Schizosaccharomyces pombe SPBC660.16, 6-phosphogluconate dehydrogenase, decarboxylating

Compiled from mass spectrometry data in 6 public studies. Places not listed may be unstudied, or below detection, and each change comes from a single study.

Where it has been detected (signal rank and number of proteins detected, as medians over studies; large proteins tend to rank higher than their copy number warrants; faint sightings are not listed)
• cultured cells: rank 26 of 1800 (4 studies, 21 to 36)

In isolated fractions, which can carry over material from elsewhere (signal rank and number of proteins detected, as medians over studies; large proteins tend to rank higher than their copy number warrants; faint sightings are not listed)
• cultured cells, culture medium: rank 120 of 2800 (1 study)

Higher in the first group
• phosphate-free medium for 8 h vs before starvation [Schizosaccharomyces pombe whole-cell lysates]: 1.3x
• phosphate starvation for 12 h vs phosphate-replete medium [culture medium of Schizosaccharomyces pombe cells grown in defined synthetic medium for 12 h]: 3.4x (n=3)